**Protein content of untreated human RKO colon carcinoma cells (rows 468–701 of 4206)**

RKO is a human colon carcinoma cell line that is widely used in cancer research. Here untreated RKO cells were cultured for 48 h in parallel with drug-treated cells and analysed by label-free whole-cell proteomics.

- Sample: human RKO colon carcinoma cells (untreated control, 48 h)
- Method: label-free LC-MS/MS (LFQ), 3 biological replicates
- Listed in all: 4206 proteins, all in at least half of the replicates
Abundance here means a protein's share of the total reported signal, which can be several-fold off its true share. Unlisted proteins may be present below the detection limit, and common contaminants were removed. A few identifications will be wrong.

| symbol | accession | description | abundance (%) |
| --- | --- | --- | --- |
| SF3A1 | Q15459 | Splicing factor 3A subunit 1 | 0.036 |
| PRPF19 | Q9UMS4 | Pre-mRNA-processing factor 19 | 0.036 |
| MAT2A | P31153 | S-adenosylmethionine synthase isoform type-2 | 0.036 |
| ERP44 | Q9BS26 | Endoplasmic reticulum resident protein 44 | 0.036 |
| CDK1 | P06493 | Cyclin-dependent kinase 1 | 0.036 |
| GOT1 | P17174 | Aspartate aminotransferase, cytoplasmic | 0.035 |
| SMC2 | O95347 | Structural maintenance of chromosomes protein 2 | 0.035 |
| RPL24 | P83731 | Large ribosomal subunit protein eL24 | 0.035 |
| PSMA6 | P60900 | Proteasome subunit alpha type-6 | 0.035 |
| BCCIP | Q9P287 | BRCA2 and CDKN1A-interacting protein | 0.035 |
| EIF3H | O15372 | Eukaryotic translation initiation factor 3 subunit H | 0.035 |
| HNRNPAB | Q99729 | Heterogeneous nuclear ribonucleoprotein A/B | 0.035 |
| UPF1 | Q92900 | Regulator of nonsense transcripts 1 | 0.035 |
| SRSF1 | Q07955 | Serine/arginine-rich splicing factor 1 | 0.035 |
| RPL22L1 | Q6P5R6 | Ribosomal protein eL22-like | 0.035 |
| FEN1 | P39748 | Flap endonuclease 1 | 0.035 |
| TARS1 | P26639 | Threonine--tRNA ligase 1, cytoplasmic | 0.035 |
| ITGB1 | P05556 | Integrin beta-1 | 0.035 |
| MTDH | Q86UE4 | Protein LYRIC | 0.035 |
| GLUD1/GLUD2 | P00367 | Glutamate dehydrogenase 1, mitochondrial | 0.035 |
| CDC42 | P60953 | Cell division control protein 42 homolog | 0.034 |
| NME1 | P15531 | Nucleoside diphosphate kinase A | 0.034 |
| COTL1 | Q14019 | Coactosin-like protein | 0.034 |
| EIF3I | Q13347 | Eukaryotic translation initiation factor 3 subunit I | 0.034 |
| CHD4 | Q14839 | Chromodomain-helicase-DNA-binding protein 4 | 0.034 |
| SAFB | Q15424 | Scaffold attachment factor B1 | 0.034 |
| PPM1G | O15355 | Protein phosphatase 1G | 0.034 |
| HLA-A | P04439 | HLA class I histocompatibility antigen, A alpha chain | 0.034 |
| RPS15A | P62244 | Small ribosomal subunit protein uS8 | 0.034 |
| OPA1 | O60313 | Dynamin-like GTPase OPA1, mitochondrial | 0.034 |
| UBE2N/UBE2NL | P61088 | Ubiquitin-conjugating enzyme E2 N | 0.034 |
| CSTB | P04080 | Cystatin-B | 0.034 |
| RSL1D1 | O76021 | Ribosomal L1 domain-containing protein 1 | 0.033 |
| EIF6 | P56537 | Eukaryotic translation initiation factor 6 | 0.033 |
| NDUFAB1 | O14561 | Acyl carrier protein, mitochondrial | 0.033 |
| TXNRD1 | Q16881 | Thioredoxin reductase 1, cytoplasmic | 0.033 |
| HUWE1 | Q7Z6Z7 | E3 ubiquitin-protein ligase HUWE1 | 0.033 |
| U2AF2 | P26368 | Splicing factor U2AF 65 kDa subunit | 0.033 |
| ANP32E | Q9BTT0 | Acidic leucine-rich nuclear phosphoprotein 32 family member E | 0.033 |
| HNRNPA0 | Q13151 | Heterogeneous nuclear ribonucleoprotein A0 | 0.033 |
| CYRIB | Q9NUQ9 | CYFIP-related Rac1 interactor B | 0.033 |
| WARS1 | P23381 | Tryptophan--tRNA ligase, cytoplasmic | 0.032 |
| PAK2 | Q13177 | Serine/threonine-protein kinase PAK 2 | 0.032 |
| BTF3L4 | Q96K17 | Transcription factor BTF3 homolog 4 | 0.032 |
| FABP5 | Q01469 | Fatty acid-binding protein 5 | 0.032 |
| SEPTIN11 | Q9NVA2 | Septin-11 | 0.032 |
| CKAP5 | Q14008 | Cytoskeleton-associated protein 5 | 0.032 |
| BLVRB | P30043 | Flavin reductase (NADPH) | 0.032 |
| COPB1 | P53618 | Coatomer subunit beta | 0.032 |
| BANF1 | O75531 | Barrier-to-autointegration factor | 0.032 |
| ATAD3A | Q9NVI7 | ATPase family AAA domain-containing protein 3A | 0.032 |
| SKP1 | P63208 | S-phase kinase-associated protein 1 | 0.031 |
| SUGT1 | Q9Y2Z0 | Protein SGT1 homolog | 0.031 |
| ERH | P84090 | Enhancer of rudimentary homolog | 0.031 |
| NIBAN2 | Q96TA1 | Protein Niban 2 | 0.031 |
| AKR1A1 | P14550 | Aldo-keto reductase family 1 member A1 | 0.031 |
| RBM39 | Q14498 | RNA-binding protein 39 | 0.031 |
| NTMT1 | Q9BV86 | N-terminal Xaa-Pro-Lys N-methyltransferase 1 | 0.031 |
| FUBP3 | Q96I24 | Far upstream element-binding protein 3 | 0.031 |
| THRAP3 | Q9Y2W1 | Thyroid hormone receptor-associated protein 3 | 0.031 |
| CAPZA1 | P52907 | F-actin-capping protein subunit alpha-1 | 0.031 |
| SF3A3 | Q12874 | Splicing factor 3A subunit 3 | 0.031 |
| SRM | P19623 | Spermidine synthase | 0.031 |
| TFRC | P02786 | Transferrin receptor protein 1 | 0.031 |
| RPL27 | P61353 | Large ribosomal subunit protein eL27 | 0.031 |
| HDLBP | Q00341 | Vigilin | 0.03 |
| BOLA2 | Q9H3K6 | BolA-like protein 2 | 0.03 |
| TOMM70 | O94826 | Mitochondrial import receptor subunit TOM70 | 0.03 |
| G6PD | P11413 | Glucose-6-phosphate 1-dehydrogenase | 0.03 |
| SRSF2 | Q01130 | Serine/arginine-rich splicing factor 2 | 0.03 |
| RBM14 | Q96PK6 | RNA-binding protein 14 | 0.03 |
| PSMD6 | Q15008 | 26S proteasome non-ATPase regulatory subunit 6 | 0.03 |
| SEPTIN2 | Q15019 | Septin-2 | 0.03 |
| GNB1 | P62873 | Guanine nucleotide-binding protein G(I)/G(S)/G(T) subunit beta-1 | 0.03 |
| RPL32 | P62910 | Large ribosomal subunit protein eL32 | 0.03 |
| TOP2A | P11388 | DNA topoisomerase 2-alpha | 0.03 |
| CMPK1 | P30085 | UMP-CMP kinase | 0.03 |
| NAT10 | Q9H0A0 | RNA cytidine acetyltransferase | 0.03 |
| SRP72 | O76094 | Signal recognition particle subunit SRP72 | 0.03 |
| RANBP2 | P49792 | E3 SUMO-protein ligase RanBP2 | 0.03 |
| NSFL1C | Q9UNZ2 | NSFL1 cofactor p47 | 0.03 |
| EIF4G2 | P78344 | Eukaryotic translation initiation factor 4 gamma 2 | 0.029 |
| PSMD5 | Q16401 | 26S proteasome non-ATPase regulatory subunit 5 | 0.029 |
| DNAJA2 | O60884 | DnaJ homolog subfamily A member 2 | 0.029 |
| EIF3L | Q9Y262 | Eukaryotic translation initiation factor 3 subunit L | 0.029 |
| PFKP | Q01813 | ATP-dependent 6-phosphofructokinase, platelet type | 0.029 |
| KARS1 | Q15046 | Lysine--tRNA ligase | 0.029 |
| HP1BP3 | Q5SSJ5 | Heterochromatin protein 1-binding protein 3 | 0.029 |
| SNRPG/SNRPGP15 | P62308 | Small nuclear ribonucleoprotein G | 0.029 |
| ABCF2 | Q9UG63 | ATP-binding cassette sub-family F member 2 | 0.029 |
| CALM2 | E7EMB3 | Calmodulin | 0.029 |
| SNRPF | P62306 | Small nuclear ribonucleoprotein F | 0.029 |
| RPS27L | Q71UM5 | Ribosomal protein eS27-like | 0.029 |
| EIF3B | P55884 | Eukaryotic translation initiation factor 3 subunit B | 0.029 |
| TUBA1C | Q9BQE3 | Tubulin alpha-1C chain | 0.029 |
| NDUFA8 | P51970 | NADH dehydrogenase [ubiquinone] 1 alpha subcomplex subunit 8 | 0.028 |
| DDX46 | A0A0C4DG89 | Probable ATP-dependent RNA helicase DDX46 | 0.028 |
| PSMB4 | P28070 | Proteasome subunit beta type-4 | 0.028 |
| PSMA4 | P25789 | Proteasome subunit alpha type-4 | 0.028 |
| HPRT1 | P00492 | Hypoxanthine-guanine phosphoribosyltransferase | 0.028 |
| STMN1 | P16949 | Stathmin | 0.028 |
| PSMD12 | O00232 | 26S proteasome non-ATPase regulatory subunit 12 | 0.028 |
| SMARCA5 | O60264 | SWI/SNF-related matrix-associated actin-dependent regulator of chromatin subfamily A member 5 | 0.028 |
| DNAJB1 | P25685 | DnaJ homolog subfamily B member 1 | 0.028 |
| IPO4 | Q8TEX9 | Importin-4 | 0.028 |
| PBK | Q96KB5 | Lymphokine-activated killer T-cell-originated protein kinase | 0.028 |
| DCTN1 | Q14203 | Dynactin subunit 1 | 0.028 |
| ATXN2L | Q8WWM7 | Ataxin-2-like protein | 0.028 |
| PSMB7 | Q99436 | Proteasome subunit beta type-7 | 0.028 |
| SYAP1 | Q96A49 | Synapse-associated protein 1 | 0.028 |
| MTHFD2 | P13995 | Bifunctional methylenetetrahydrofolate dehydrogenase/cyclohydrolase, mitochondrial | 0.028 |
| COX5A | P20674 | Cytochrome c oxidase subunit 5A, mitochondrial | 0.027 |
| DIAPH1 | O60610 | Protein diaphanous homolog 1 | 0.027 |
| MAPRE1 | Q15691 | Microtubule-associated protein RP/EB family member 1 | 0.027 |
| CTPS1 | P17812 | CTP synthase 1 | 0.027 |
| CPNE3 | O75131 | Copine-3 | 0.027 |
| SEPTIN9 | Q9UHD8 | Septin-9 | 0.027 |
| COPA | P53621 | Coatomer subunit alpha | 0.027 |
| PSPC1 | Q8WXF1 | Paraspeckle component 1 | 0.027 |
| CDC5L | Q99459 | Cell division cycle 5-like protein | 0.027 |
| PSME2 | Q9UL46 | Proteasome activator complex subunit 2 | 0.027 |
| PPIF | P30405 | Peptidyl-prolyl cis-trans isomerase F, mitochondrial | 0.027 |
| CSNK2A1/CSNK2A3 | P68400 | Casein kinase II subunit alpha | 0.027 |
| HSD17B4 | P51659 | Peroxisomal multifunctional enzyme type 2 | 0.027 |
| MTREX | P42285 | Exosome RNA helicase MTR4 | 0.027 |
| RRM1 | P23921 | Ribonucleoside-diphosphate reductase large subunit | 0.027 |
| TTLL12 | Q14166 | Tubulin--tyrosine ligase-like protein 12 | 0.027 |
| UBR4 | Q5T4S7 | E3 ubiquitin-protein ligase UBR4 | 0.027 |
| LUC7L2 | Q9Y383 | Putative RNA-binding protein Luc7-like 2 | 0.027 |
| RAB10 | P61026 | Ras-related protein Rab-10 | 0.027 |
| MYBBP1A | Q9BQG0 | Myb-binding protein 1A | 0.027 |
| GTF2I | P78347 | General transcription factor II-I | 0.027 |
| ADH5 | P11766 | Alcohol dehydrogenase class-3 | 0.027 |
| NUDT5 | Q9UKK9 | ADP-sugar pyrophosphatase | 0.027 |
| RPN2 | P04844 | Dolichyl-diphosphooligosaccharide--protein glycosyltransferase subunit 2 | 0.027 |
| WDR1 | O75083 | WD repeat-containing protein 1 | 0.027 |
| EIF3D | O15371 | Eukaryotic translation initiation factor 3 subunit D | 0.027 |
| BCAP31 | P51572 | B-cell receptor-associated protein 31 | 0.027 |
| EDC4 | Q6P2E9 | Enhancer of mRNA-decapping protein 4 | 0.026 |
| NAP1L4 | Q99733 | Nucleosome assembly protein 1-like 4 | 0.026 |
| CPOX | P36551 | Oxygen-dependent coproporphyrinogen-III oxidase, mitochondrial | 0.026 |
| NOLC1 | Q14978 | Nucleolar and coiled-body phosphoprotein 1 | 0.026 |
| ADSL | P30566 | Adenylosuccinate lyase | 0.026 |
| ALDH2 | P05091 | Aldehyde dehydrogenase, mitochondrial | 0.026 |
| RPS23 | P62266 | Small ribosomal subunit protein uS12 | 0.026 |
| HK1 | P19367 | Hexokinase-1 | 0.026 |
| CTTN | Q14247 | Src substrate cortactin | 0.026 |
| CLIC4 | Q9Y696 | Chloride intracellular channel protein 4 | 0.026 |
| CTSD | P07339 | Cathepsin D | 0.026 |
| UQCRC2 | P22695 | Cytochrome b-c1 complex subunit 2, mitochondrial | 0.026 |
| COPS2 | P61201 | COP9 signalosome complex subunit 2 | 0.026 |
| SRRT | Q9BXP5 | Serrate RNA effector molecule homolog | 0.026 |
| EHD1 | Q9H4M9 | EH domain-containing protein 1 | 0.026 |
| EIF2S2 | P20042 | Eukaryotic translation initiation factor 2 subunit 2 | 0.025 |
| UBE2L3 | P68036 | Ubiquitin-conjugating enzyme E2 L3 | 0.025 |
| H1-2 | P16403 | Histone H1.2 | 0.025 |
| NUP93 | Q8N1F7 | Nuclear pore complex protein Nup93 | 0.025 |
| BZW2 | Q9Y6E2 | eIF5-mimic protein 1 | 0.025 |
| SCRIB | Q14160 | Protein scribble homolog | 0.025 |
| NDUFS1 | P28331 | NADH-ubiquinone oxidoreductase 75 kDa subunit, mitochondrial | 0.025 |
| KPNA3 | O00505 | Importin subunit alpha-4 | 0.025 |
| ADAR | P55265 | Double-stranded RNA-specific adenosine deaminase | 0.025 |
| SRP68 | Q9UHB9 | Signal recognition particle subunit SRP68 | 0.025 |
| MT-CO2 | P00403 | Cytochrome c oxidase subunit 2 | 0.025 |
| DECR1 | Q16698 | 2,4-dienoyl-CoA reductase [(3E)-enoyl-CoA-producing], mitochondrial | 0.025 |
| PSMB3 | P49720 | Proteasome subunit beta type-3 | 0.025 |
| RAB11B/RAB11A | Q15907 | Ras-related protein Rab-11B | 0.025 |
| NPC2 | P61916 | NPC intracellular cholesterol transporter 2 | 0.025 |
| GTPBP4 | Q9BZE4 | GTP-binding protein 4 | 0.025 |
| OTUB1 | Q96FW1 | Ubiquitin thioesterase OTUB1 | 0.025 |
| ALDH1B1 | P30837 | Aldehyde dehydrogenase X, mitochondrial | 0.025 |
| CAST | P20810 | Calpastatin | 0.025 |
| SPR | P35270 | Sepiapterin reductase | 0.025 |
| CORO1C | Q9ULV4 | Coronin-1C | 0.025 |
| MYOF | Q9NZM1 | Myoferlin | 0.025 |
| RSU1 | Q15404 | Ras suppressor protein 1 | 0.025 |
| FARSA | Q9Y285 | Phenylalanine--tRNA ligase alpha subunit | 0.024 |
| RAB14 | P61106 | Ras-related protein Rab-14 | 0.024 |
| SNU13 | P55769 | NHP2-like protein 1 | 0.024 |
| XRN2 | Q9H0D6 | 5'-3' exoribonuclease 2 | 0.024 |
| CDV3 | Q9UKY7 | Protein CDV3 homolog | 0.024 |
| NCAPD2 | Q15021 | Condensin complex subunit 1 | 0.024 |
| EIF3E | P60228 | Eukaryotic translation initiation factor 3 subunit E | 0.024 |
| HNRNPH3 | P31942 | Heterogeneous nuclear ribonucleoprotein H3 | 0.024 |
| DUT | P33316 | Deoxyuridine 5'-triphosphate nucleotidohydrolase, mitochondrial | 0.024 |
| GNL3 | Q9BVP2 | Guanine nucleotide-binding protein-like 3 | 0.024 |
| U2AF1 | Q01081 | Splicing factor U2AF 35 kDa subunit | 0.024 |
| DNM2 | P50570 | Dynamin-2 | 0.024 |
| MACF1 | Q9UPN3 | Microtubule-actin cross-linking factor 1, isoforms 1/2/3/4/5 | 0.024 |
| SUB1 | P53999 | Activated RNA polymerase II transcriptional coactivator p15 | 0.024 |
| ELOC | Q15369 | Elongin-C | 0.024 |
| TUBB3 | Q13509 | Tubulin beta-3 chain | 0.024 |
| TOMM34 | Q15785 | Mitochondrial import receptor subunit TOM34 | 0.024 |
| SF1 | Q15637 | Splicing factor 1 | 0.024 |
| ARF1/ARF3 | P84077 | ADP-ribosylation factor 1 | 0.024 |
| OXCT1 | P55809 | Succinyl-CoA:3-ketoacid coenzyme A transferase 1, mitochondrial | 0.024 |
| BSG | P35613 | Basigin | 0.024 |
| EPB41L2 | O43491 | Band 4.1-like protein 2 | 0.024 |
| USP7 | Q93009 | Ubiquitin carboxyl-terminal hydrolase 7 | 0.024 |
| GFPT1 | Q06210 | Glutamine--fructose-6-phosphate aminotransferase [isomerizing] 1 | 0.024 |
| BCLAF1 | Q9NYF8 | Bcl-2-associated transcription factor 1 | 0.024 |
| TMED10 | P49755 | Transmembrane emp24 domain-containing protein 10 | 0.024 |
| RPL22 | P35268 | Large ribosomal subunit protein eL22 | 0.024 |
| ARCN1 | P48444 | Coatomer subunit delta | 0.024 |
| RPL15 | P61313 | Large ribosomal subunit protein eL15 | 0.024 |
| COX4I1 | P13073 | Cytochrome c oxidase subunit 4 isoform 1, mitochondrial | 0.024 |
| UMPS | P11172 | Uridine 5'-monophosphate synthase | 0.023 |
| CYB5R3 | P00387 | NADH-cytochrome b5 reductase 3 | 0.023 |
| ADSS2 | P30520 | Adenylosuccinate synthetase isozyme 2 | 0.023 |
| ATP5PD | O75947 | ATP synthase peripheral stalk subunit d, mitochondrial | 0.023 |
| RPL29 | P47914 | Large ribosomal subunit protein eL29 | 0.023 |
| EIF5B | O60841 | Eukaryotic translation initiation factor 5B | 0.023 |
| SMC3 | Q9UQE7 | Structural maintenance of chromosomes protein 3 | 0.023 |
| PNP | P00491 | Purine nucleoside phosphorylase | 0.023 |
| UNC45A | Q9H3U1 | Protein unc-45 homolog A | 0.023 |
| SMC1A | Q14683 | Structural maintenance of chromosomes protein 1A | 0.023 |
| RRBP1 | Q9P2E9 | Ribosome-binding protein 1 | 0.023 |
| CNPY2 | F8VXJ7 | Canopy FGF signaling regulator 2 | 0.023 |
| NUP62 | P37198 | Nuclear pore glycoprotein p62 | 0.023 |
| PYGB | P11216 | Glycogen phosphorylase, brain form | 0.023 |
| UBAP2L | Q14157 | Ubiquitin-associated protein 2-like | 0.023 |
| EIF5 | P55010 | Eukaryotic translation initiation factor 5 | 0.023 |
| NOP2 | P46087 | 28S rRNA (cytosine(4447)-C(5))-methyltransferase | 0.023 |
| TCOF1 | Q13428 | Treacle protein | 0.023 |
| DDX6 | P26196 | Probable ATP-dependent RNA helicase DDX6 | 0.023 |
| PPME1 | Q9Y570 | Protein phosphatase methylesterase 1 | 0.023 |
| EDF1 | O60869 | Endothelial differentiation-related factor 1 | 0.023 |
| IGF2BP3 | O00425 | Insulin-like growth factor 2 mRNA-binding protein 3 | 0.023 |
| AIFM1 | O95831 | Apoptosis-inducing factor 1, mitochondrial | 0.023 |
| LARP1 | Q6PKG0 | La-related protein 1 | 0.022 |
| SNRPA | P09012 | U1 small nuclear ribonucleoprotein A | 0.022 |
| TRMT10C | Q7L0Y3 | tRNA methyltransferase 10 homolog C | 0.022 |
| MYL12A/MYL12B | P19105 | Myosin regulatory light chain 12A | 0.022 |
| FARSB | Q9NSD9 | Phenylalanine--tRNA ligase beta subunit | 0.022 |